Title: TG 16:0_14:0_14:0

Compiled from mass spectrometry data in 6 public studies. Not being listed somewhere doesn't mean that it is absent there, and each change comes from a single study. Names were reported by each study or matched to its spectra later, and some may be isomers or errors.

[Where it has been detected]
- bone (Homo sapiens); 1 study
- U2OS cells (Homo sapiens); 1 study
- dorsolateral prefrontal cortex (Homo sapiens); 1 study
- adipocyte spheroids (Homo sapiens); 1 study
- liver (Mus musculus); 1 study
- bone marrow-derived macrophages (Mus musculus); 1 study

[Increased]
- LPS plus IFNγ vs untreated, in bone marrow-derived macrophages from mice: 14× (n=4)